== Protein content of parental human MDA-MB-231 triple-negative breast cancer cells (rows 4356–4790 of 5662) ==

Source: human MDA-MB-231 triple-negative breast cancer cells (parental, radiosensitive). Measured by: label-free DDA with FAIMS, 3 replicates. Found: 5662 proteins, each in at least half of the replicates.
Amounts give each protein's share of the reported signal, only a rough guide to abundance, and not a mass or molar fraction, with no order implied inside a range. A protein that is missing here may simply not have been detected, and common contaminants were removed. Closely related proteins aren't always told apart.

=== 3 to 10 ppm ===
ABCC4 (ATP-binding cassette sub-family C member 4); ABHD5 (1-acylglycerol-3-phosphate O-acyltransferase ABHD5); ABHD6 (Monoacylglycerol lipase ABHD6); AHR (Aryl hydrocarbon receptor); ALDH6A1 (Methylmalonate-semialdehyde/malonate-semialdehyde dehydrogenase [acylating], mitochondrial); ALKBH3 (Alpha-ketoglutarate-dependent dioxygenase alkB homolog 3); AP1G2 (AP-1 complex subunit gamma-like 2); ARAP3 (Arf-GAP with Rho-GAP domain, ANK repeat and PH domain-containing protein 3); ARHGEF11 (Rho guanine nucleotide exchange factor 11); ARL14EP (ARL14 effector protein).
ARMC8 (Armadillo repeat-containing protein 8); ARRB2 (Beta-arrestin-2); ASF1B (Histone chaperone ASF1B); ATP6V0A1 (V-type proton ATPase 116 kDa subunit a 1); AVL9 (Late secretory pathway protein AVL9 homolog); BABAM2 (BRISC and BRCA1-A complex member 2); BAP1 (Ubiquitin carboxyl-terminal hydrolase BAP1); BCL7A (B-cell CLL/lymphoma 7 protein family member A); BMP2K (BMP-2-inducible protein kinase); BPTF (Nucleosome-remodeling factor subunit BPTF).
BTN2A1 (Butyrophilin subfamily 2 member A1); C18orf32 (UPF0729 protein C18orf32); C6orf47 (Uncharacterized protein C6orf47); CALB2 (Calretinin); CARS2 (Probable cysteine--tRNA ligase, mitochondrial); CDK5RAP1 (Mitochondrial tRNA methylthiotransferase CDK5RAP1); CENPS (Centromere protein S); CHID1 (Chitinase domain-containing protein 1); CIAO2B (Cytosolic iron-sulfur assembly component 2B); CIZ1 (Cip1-interacting zinc finger protein).
CKM (Creatine kinase M-type); CLDND1 (Claudin domain-containing protein 1); COG5 (Conserved oligomeric Golgi complex subunit 5); COG7 (Conserved oligomeric Golgi complex subunit 7); COMMD5 (COMM domain-containing protein 5); CPS1 (Carbamoyl-phosphate synthase [ammonia], mitochondrial); CPVL (Probable serine carboxypeptidase CPVL); CRBN (Protein cereblon); CRCP (DNA-directed RNA polymerase III subunit RPC9); DAXX (Death domain-associated protein 6).
DGKZ (Diacylglycerol kinase zeta); DHX57 (Putative ATP-dependent RNA helicase DHX57); DNM1 (Dynamin-1); DSG2 (Desmoglein-2); EIF4ENIF1 (Eukaryotic translation initiation factor 4E transporter); ELF1 (ETS-related transcription factor Elf-1); EMC4 (ER membrane protein complex subunit 4); ENDOD1 (Endonuclease domain-containing 1 protein); EPS8 (Epidermal growth factor receptor kinase substrate 8); ERCC4 (DNA repair endonuclease XPF).
ERCC5 (DNA excision repair protein ERCC-5); EXOC6B (Exocyst complex component 6B); EXTL2 (Exostosin-like 2); FAM133B (Protein FAM133B); FANCI (Fanconi anemia group I protein); FIS1 (Mitochondrial fission 1 protein); FMNL3 (Formin-like protein 3); GEMIN8 (Gem-associated protein 8); GK (Glycerol kinase); GMEB1 (Glucocorticoid modulatory element-binding protein 1).
GMEB2 (Glucocorticoid modulatory element-binding protein 2); GORAB (RAB6-interacting golgin); GTF2A1 (Transcription initiation factor IIA subunit 1); GTF2H3 (General transcription factor IIH subunit 3); HAUS3 (HAUS augmin-like complex subunit 3); HDAC3 (Histone deacetylase 3); HDDC2 (5'-deoxynucleotidase HDDC2); HDDC3 (Guanosine-3',5'-bis(diphosphate) 3'-pyrophosphohydrolase MESH1); HGH1 (Protein HGH1 homolog); HIGD2A (HIG1 domain family member 2A, mitochondrial).
HMGCL (Hydroxymethylglutaryl-CoA lyase, mitochondrial); IDH3G (Isocitrate dehydrogenase [NAD] subunit gamma, mitochondrial); IGF1R (Insulin-like growth factor 1 receptor); IRAK1 (Interleukin-1 receptor-associated kinase 1); ITGA5 (Integrin alpha-5); ITGB5 (Integrin beta-5); ITM2B (Integral membrane protein 2B); KCTD10 (BTB/POZ domain-containing adapter for CUL3-mediated RhoA degradation protein 3); KDM1B (Lysine-specific histone demethylase 2); KIF13B (Kinesin-like protein KIF13B).
KMT2D (Histone-lysine N-methyltransferase 2D); LAMB2 (Laminin subunit beta-2); LAMTOR3 (Ragulator complex protein LAMTOR3); LPIN1 (Phosphatidate phosphatase LPIN1); LRP10 (Low-density lipoprotein receptor-related protein 10); LRSAM1 (E3 ubiquitin-protein ligase LRSAM1); MAGOHB (Protein mago nashi homolog 2); MAN1B1 (Endoplasmic reticulum mannosyl-oligosaccharide 1,2-alpha-mannosidase); MAN2C1 (Alpha-mannosidase 2C1); MANBAL (Protein MANBAL).
MBP (Myelin basic protein); MCUB (Calcium uniporter regulatory subunit MCUb, mitochondrial); MCUR1 (Mitochondrial calcium uniporter regulator 1); MICU2 (Calcium uptake protein 2, mitochondrial); MIER1 (Mesoderm induction early response protein 1); MINK1 (Misshapen-like kinase 1); MIOS (GATOR2 complex protein MIOS); MIS18BP1 (Mis18-binding protein 1); MISP (Mitotic interactor and substrate of PLK1); MSI2 (RNA-binding protein Musashi homolog 2).
MT-ATP8 (ATP synthase F(0) complex subunit 8); MTA1 (Metastasis-associated protein MTA1); MTMR1 (Phosphatidylinositol-3-phosphate phosphatase MTMR1); MTMR9 (Myotubularin-related protein 9); MTR (Methionine synthase); MYO5C (Unconventional myosin-Vc); N4BP1 (NEDD4-binding protein 1); NAA80 (N-alpha-acetyltransferase 80); NAB2 (NGFI-A-binding protein 2); NCOR1 (Nuclear receptor corepressor 1).
NEMP1 (Nuclear envelope integral membrane protein 1); NFATC2IP (NFATC2-interacting protein); NFYA (Nuclear transcription factor Y subunit alpha); NUDT16 (U8 snoRNA-decapping enzyme); NUDT2 (Bis(5'-nucleosyl)-tetraphosphatase [asymmetrical]); OGFOD2 (2-oxoglutarate and iron-dependent oxygenase domain-containing protein 2); OPA3 (Optic atrophy 3 protein); OPLAH (5-oxoprolinase); ORC6 (Origin recognition complex subunit 6); PARL (Presenilin-associated rhomboid-like protein, mitochondrial).
PDZD11 (PDZ domain-containing protein 11); PDZD8 (PDZ domain-containing protein 8); PEX11B (Peroxisomal membrane protein 11B); PEX13 (Peroxisomal membrane protein PEX13); PHF10 (PHD finger protein 10); PHKA1 (Phosphorylase b kinase regulatory subunit alpha, skeletal muscle isoform); PHKG2 (Phosphorylase b kinase gamma catalytic chain, liver/testis isoform); PIGU (GPI-anchor transamidase component PIGU); PIMREG (Protein PIMREG); PLEKHF2 (Pleckstrin homology domain-containing family F member 2).
PNISR (Arginine/serine-rich protein PNISR); PRKACB (cAMP-dependent protein kinase catalytic subunit beta); PTPRF (Receptor-type tyrosine-protein phosphatase F); PUS7L (Pseudouridylate synthase PUS7L); QSOX1 (Sulfhydryl oxidase 1); RAB24 (Ras-related protein Rab-24); RAB31 (Ras-related protein Rab-31); RAB6D (Ras-related protein Rab-6D); RALGAPB (Ral GTPase-activating protein subunit beta); RAP2C (Ras-related protein Rap-2c).
RBMX2 (RNA-binding motif protein, X-linked 2); RETREG2 (Reticulophagy regulator 2); RHOC (Rho-related GTP-binding protein RhoC); RIOK3 (Serine/threonine-protein kinase RIO3); RP9 (Retinitis pigmentosa 9 protein); RRAS (Ras-related protein R-Ras); RRS1 (Ribosome biogenesis regulatory protein homolog); RUSF1 (RUS family member 1); SAP30 (Histone deacetylase complex subunit SAP30); SC5D (Lathosterol oxidase).
SCAND1 (SCAN domain-containing protein 1); SEMA3C (Semaphorin-3C); SERPINB9 (Serpin B9); SERPINE1 (Plasminogen activator inhibitor 1); SFT2D3 (Vesicle transport protein SFT2C); SHPK (Sedoheptulokinase); SIPA1L1 (Signal-induced proliferation-associated 1-like protein 1); SKA2 (Spindle and kinetochore-associated protein 2); SLC35F2 (Solute carrier family 35 member F2); SLC39A6 (Zinc transporter ZIP6).
SLC4A2 (Anion exchange protein 2); SLC7A6 (Y+L amino acid transporter 2); SMG1 (Serine/threonine-protein kinase SMG1); SMIM12 (Small integral membrane protein 12); SMYD4 (Protein-lysine N-methyltransferase SMYD4); SNRPN (Small nuclear ribonucleoprotein-associated protein N); SNX15 (Sorting nexin-15); SPAST (Spastin); SQOR (Sulfide:quinone oxidoreductase, mitochondrial); STAU2 (Double-stranded RNA-binding protein Staufen homolog 2).
STK3 (Serine/threonine-protein kinase 3); SUDS3 (Sin3 histone deacetylase corepressor complex component SDS3); SYNJ2BP (Synaptojanin-2-binding protein); TAF6L (TAF6-like RNA polymerase II p300/CBP-associated factor-associated factor 65 kDa subunit 6L); TBPL1 (TATA box-binding protein-like 1); TCEA3 (Transcription elongation factor A protein 3); THAP11 (THAP domain-containing protein 11); THNSL1 (Threonine synthase-like 1); THOC7 (THO complex subunit 7); TLK2 (Serine/threonine-protein kinase tousled-like 2).
TMBIM1 (Protein lifeguard 3); TMEM179B (Transmembrane protein 179B); TMEM237 (Transmembrane protein 237); TMEM256 (Transmembrane protein 256); TMTC3 (Protein O-mannosyl-transferase TMTC3); TMUB1 (Transmembrane and ubiquitin-like domain-containing protein 1); TNFAIP8 (Tumor necrosis factor alpha-induced protein 8); TPP1 (Tripeptidyl-peptidase 1); TRAPPC1 (Trafficking protein particle complex subunit 1); TRIM11 (E3 ubiquitin-protein ligase TRIM11).
TRIM44 (Tripartite motif-containing protein 44); TTC33 (Tetratricopeptide repeat protein 33); TTN (Titin); TUSC3 (Dolichyl-diphosphooligosaccharide--protein glycosyltransferase subunit TUSC3); TXNRD2 (Thioredoxin reductase 2, mitochondrial); TYW5 (tRNA wybutosine-synthesizing protein 5); UAP1L1 (UDP-N-acetylhexosamine pyrophosphorylase-like protein 1); UBAC2 (Ubiquitin-associated domain-containing protein 2); UBE2G1 (Ubiquitin-conjugating enzyme E2 G1); UBQLN2 (Ubiquilin-2).
UBXN6 (UBX domain-containing protein 6); UNK (RING finger protein unkempt homolog); URGCP (Up-regulator of cell proliferation); USE1 (Vesicle transport protein USE1); USP3 (Ubiquitin carboxyl-terminal hydrolase 3); USP33 (Ubiquitin carboxyl-terminal hydrolase 33); USP34 (Ubiquitin carboxyl-terminal hydrolase 34); UTP15 (U3 small nucleolar RNA-associated protein 15 homolog); VAMP7 (Vesicle-associated membrane protein 7); VPS50 (Syndetin).
WASHC3 (WASH complex subunit 3); WDCP (WD repeat and coiled-coil-containing protein); WDR75 (WD repeat-containing protein 75); WIPF1 (WAS/WASL-interacting protein family member 1); XPA (DNA repair protein complementing XP-A cells); XYLB (Xylulose kinase); YAF2 (YY1-associated factor 2); ZCRB1 (Zinc finger CCHC-type and RNA-binding motif-containing protein 1); ZFYVE19 (Abscission/NoCut checkpoint regulator); ZKSCAN8 (Zinc finger protein with KRAB and SCAN domains 8).
ZNF148 (Zinc finger protein 148); ZNF217 (Zinc finger protein 217); ZNF24 (Zinc finger protein 24); ZNF507 (Zinc finger protein 507); ZNF574 (Zinc finger protein 574).

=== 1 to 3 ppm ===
AAMDC (Mth938 domain-containing protein); AARS2 (Alanine--tRNA ligase, mitochondrial); ABCD4 (Lysosomal cobalamin transporter ABCD4); ACBD6 (Acyl-CoA-binding domain-containing protein 6); ACTBL2 (Beta-actin-like protein 2); ALG6 (Dolichyl pyrophosphate Man9GlcNAc2 alpha-1,3-glucosyltransferase); AMBRA1 (Activating molecule in BECN1-regulated autophagy protein 1); ANKS1A (Ankyrin repeat and SAM domain-containing protein 1A); ANO6 (Anoctamin-6); AP3M2 (AP-3 complex subunit mu-2).
AP4E1 (AP-4 complex subunit epsilon-1); APPL2 (DCC-interacting protein 13-beta); ARHGAP21 (Rho GTPase-activating protein 21); ATAD3B (ATPase family AAA domain-containing protein 3B); BMI1 (Polycomb complex protein BMI-1); BPHL (Serine hydrolase BPHL); BTBD1 (BTB/POZ domain-containing protein 1); CAMK4 (Calcium/calmodulin-dependent protein kinase type IV); CANT1 (Soluble calcium-activated nucleotidase 1); CASP6 (Caspase-6).
CCDC137 (Coiled-coil domain-containing protein 137); CDCA8 (Borealin); CDYL (Chromodomain Y-like protein); CHD3 (Chromodomain-helicase-DNA-binding protein 3); CKS2 (Cyclin-dependent kinases regulatory subunit 2); COL6A1 (Collagen alpha-1(VI) chain); COMTD1 (Catechol O-methyltransferase domain-containing protein 1); CPNE8 (Copine-8); CWC25 (Pre-mRNA-splicing factor CWC25 homolog); CXXC1 (CXXC-type zinc finger protein 1).
CYB5R4 (Cytochrome b5 reductase 4); CYBRD1 (Plasma membrane ascorbate-dependent reductase CYBRD1); CYTH3 (Cytohesin-3); DAPK3 (Death-associated protein kinase 3); DCAF13 (DDB1- and CUL4-associated factor 13); DDX56 (Probable ATP-dependent RNA helicase DDX56); DEGS1 (Sphingolipid delta(4)-desaturase DES1); DHX34 (Probable ATP-dependent RNA helicase DHX34); DIABLO (Diablo IAP-binding mitochondrial protein); DMAP1 (DNA methyltransferase 1-associated protein 1).
DPYD (Dihydropyrimidine dehydrogenase [NADP(+)]); DYNC2LI1 (Cytoplasmic dynein 2 light intermediate chain 1); ECT2 (Protein ECT2); ELF2 (ETS-related transcription factor Elf-2); ELP6 (Elongator complex protein 6); EP300 (Histone acetyltransferase p300); EPHB2 (Ephrin type-B receptor 2); EPM2AIP1 (EPM2A-interacting protein 1); ERMP1 (Endoplasmic reticulum metallopeptidase 1); ESPL1 (Separin).
ETFDH (Electron transfer flavoprotein-ubiquinone oxidoreductase, mitochondrial); FAM83D (Protein FAM83D); FBXO11 (F-box only protein 11); FBXO7 (F-box only protein 7); FIGNL1 (Fidgetin-like protein 1); FNTA (Protein farnesyltransferase/geranylgeranyltransferase type-1 subunit alpha); FPGS (Folylpolyglutamate synthase, mitochondrial); FRA10AC1 (Protein FRA10AC1); GATB (Glutamyl-tRNA(Gln) amidotransferase subunit B, mitochondrial); GCC1 (GRIP and coiled-coil domain-containing protein 1).
GDAP1 (Ganglioside-induced differentiation-associated protein 1); GTF2H4 (General transcription factor IIH subunit 4); GTF3C3 (General transcription factor 3C polypeptide 3); GTPBP3 (5-taurinomethyluridine-[tRNA] synthase subunit GTPB3, mitochondrial); H2AC21 (Histone H2A type 2-B); HABP4 (Intracellular hyaluronan-binding protein 4); HDAC7 (Histone deacetylase 7); HMG20A (High mobility group protein 20A); HPS3 (BLOC-2 complex member HPS3); HRH1 (Histamine H1 receptor).
HS1BP3 (HCLS1-binding protein 3); HTT (Huntingtin); HYPK (Huntingtin-interacting protein K); IER3IP1 (Immediate early response 3-interacting protein 1); IFT74 (Intraflagellar transport protein 74 homolog); INPP4B (Inositol polyphosphate 4-phosphatase type II); INPP5K (Inositol polyphosphate 5-phosphatase K); INTS6 (Integrator complex subunit 6); ITM2C (Integral membrane protein 2C); JADE2 (E3 ubiquitin-protein ligase Jade-2).
KDM5C (Lysine-specific demethylase 5C); KIAA1217 (Sickle tail protein homolog); KIAA2013 (Uncharacterized protein KIAA2013); KIF3A (Kinesin-like protein KIF3A); KLHDC4 (Kelch domain-containing protein 4); LATS1 (Serine/threonine-protein kinase LATS1); LCMT2 (tRNA wybutosine-synthesizing protein 4); LIG4 (DNA ligase 4); LYN (Tyrosine-protein kinase Lyn); MAML1 (Mastermind-like protein 1).
MAP2K7 (Dual specificity mitogen-activated protein kinase kinase 7); MAP3K4 (Mitogen-activated protein kinase kinase kinase 4); MARS2 (Methionine--tRNA ligase, mitochondrial); MCL1 (Induced myeloid leukemia cell differentiation protein Mcl-1); MCRIP2 (MAPK regulated corepressor interacting protein 2); MECR (Enoyl-[acyl-carrier-protein] reductase, mitochondrial); MED13L (Mediator of RNA polymerase II transcription subunit 13-like); MED19 (Mediator of RNA polymerase II transcription subunit 19); MED25 (Mediator of RNA polymerase II transcription subunit 25); MFN1 (Mitofusin-1).
MOB2 (MOB kinase activator 2); MOB3A (MOB kinase activator 3A); MRPL50 (Large ribosomal subunit protein mL50); MRPL51 (Large ribosomal subunit protein mL51); MSRB3 (Methionine-R-sulfoxide reductase B3); MTCL2 (Microtubule cross-linking factor 2); MTHFSD (Methenyltetrahydrofolate synthase domain-containing protein); MTMR6 (Phosphatidylinositol-3,5-bisphosphate 3-phosphatase MTMR6); MVB12A (Multivesicular body subunit 12A); MYO5A (Unconventional myosin-Va).
NBEAL2 (Neurobeachin-like protein 2); NCOA4 (Nuclear receptor coactivator 4); NDE1 (Nuclear distribution protein nudE homolog 1); NFKBIB (NF-kappa-B inhibitor beta); NGLY1 (Peptide-N(4)-(N-acetyl-beta-glucosaminyl)asparagine amidase); NHEJ1 (Non-homologous end-joining factor 1); NSL1 (Kinetochore-associated protein NSL1 homolog); NSMCE1 (Non-structural maintenance of chromosomes element 1 homolog); NSUN4 (5-cytosine rRNA methyltransferase NSUN4); NUCB1 (Nucleobindin-1).
OPTN (Optineurin); PHC3 (Polyhomeotic-like protein 3); PHF14 (PHD finger protein 14); PI4KB (Phosphatidylinositol 4-kinase beta); PIH1D1 (PIH1 domain-containing protein 1); PIK3R1 (Phosphatidylinositol 3-kinase regulatory subunit alpha); PIKFYVE (1-phosphatidylinositol 3-phosphate 5-kinase); PLEKHG3 (Pleckstrin homology domain-containing family G member 3); PMM1 (Phosphomannomutase 1); POGK (Pogo transposable element with KRAB domain).
POMK (Protein O-mannose kinase); PPIC (Peptidyl-prolyl cis-trans isomerase C); PPL (Periplakin); PPP1R35 (Protein phosphatase 1 regulatory subunit 35); PPP2R3A (Serine/threonine-protein phosphatase 2A regulatory subunit B'' subunit alpha); PRKAR1B (cAMP-dependent protein kinase type I-beta regulatory subunit); PRORP (Mitochondrial ribonuclease P catalytic subunit); PRPF39 (Pre-mRNA-processing factor 39); PRR12 (Proline-rich protein 12); PSRC1 (Proline/serine-rich coiled-coil protein 1).
PTGR3 (Prostaglandin reductase 3); PTPN9 (Tyrosine-protein phosphatase non-receptor type 9); PYGO2 (Pygopus homolog 2); R3HDM1 (R3H domain-containing protein 1); RAB27B (Ras-related protein Rab-27B); RAB29 (Ras-related protein Rab-7L1); RAB2B (Ras-related protein Rab-2B); RABGEF1 (Rab5 GDP/GTP exchange factor); RAPGEF2 (Rap guanine nucleotide exchange factor 2); RASA2 (Ras GTPase-activating protein 2).
RBKS (Ribokinase); RBM4B (RNA-binding protein 4B); RCN2 (Reticulocalbin-2); RGS19 (Regulator of G-protein signaling 19); RILPL2 (RILP-like protein 2); RNF4 (E3 ubiquitin-protein ligase RNF4); RPF2 (Ribosome production factor 2 homolog); RPS6KA5 (Ribosomal protein S6 kinase alpha-5); RRAGC (Ras-related GTP-binding protein C); RRP36 (Ribosomal RNA processing protein 36 homolog).
RRP8 (Ribosomal RNA-processing protein 8); RUFY2 (RUN and FYVE domain-containing protein 2); RUNX3 (Runt-related transcription factor 3); SAMD4A (Protein Smaug homolog 1); SASH1 (SAM and SH3 domain-containing protein 1); SASS6 (Spindle assembly abnormal protein 6 homolog); SDF4 (45 kDa calcium-binding protein); SETDB1 (Histone-lysine N-methyltransferase SETDB1); SETX (Probable helicase senataxin); SGSH (N-sulphoglucosamine sulphohydrolase).
SHOC2 (Leucine-rich repeat protein SHOC-2); SHQ1 (Protein SHQ1 homolog); SMARCD1 (SWI/SNF-related matrix-associated actin-dependent regulator of chromatin subfamily D member 1); SMIM26 (Small integral membrane protein 26); SNX8 (Sorting nexin-8); SP140L (Nuclear body protein SP140-like protein); SPTY2D1 (Protein SPT2 homolog); SRBD1 (S1 RNA-binding domain-containing protein 1); SYNJ1 (Synaptojanin-1); TAMM41 (Phosphatidate cytidylyltransferase, mitochondrial).
TBC1D10A (TBC1 domain family member 10A); TBC1D13 (TBC1 domain family member 13); TBC1D24 (TBC1 domain family member 24); TBCEL (Tubulin-specific chaperone cofactor E-like protein); TGFB1 (Transforming growth factor beta-1 proprotein); TIA1 (Cytotoxic granule associated RNA binding protein TIA1); TIMM17B (Mitochondrial import inner membrane translocase subunit Tim17-B); TNFRSF10B (Tumor necrosis factor receptor superfamily member 10B); TRMT11 (tRNA (guanine(10)-N(2))-methyltransferase TRMT11); TRMT13 (tRNA:m(4)X modification enzyme TRM13 homolog).
TTPAL (Alpha-tocopherol transfer protein-like); TUBGCP5 (Gamma-tubulin complex component 5); TUT4 (Terminal uridylyltransferase 4); TYSND1 (Peroxisomal leader peptide-processing protease); UBE2E3 (Ubiquitin-conjugating enzyme E2 E3); UBP1 (Upstream-binding protein 1); UBTD1 (Ubiquitin domain-containing protein 1); USP48 (Ubiquitin carboxyl-terminal hydrolase 48); UTP3 (Something about silencing protein 10); VARS2 (Valine--tRNA ligase, mitochondrial).
VMA22 (Vacuolar ATPase assembly protein VMA22); VPS13C (Intermembrane lipid transfer protein VPS13C); WDR13 (WD repeat-containing protein 13); WDR35 (WD repeat-containing protein 35); WDR47 (WD repeat-containing protein 47); WDR73 (Integrator complex assembly factor WDR73); XXYLT1 (Xyloside xylosyltransferase 1); YTHDC2 (3'-5' RNA helicase YTHDC2); ZNF638 (Zinc finger protein 638); ZNHIT3 (Zinc finger HIT domain-containing protein 3).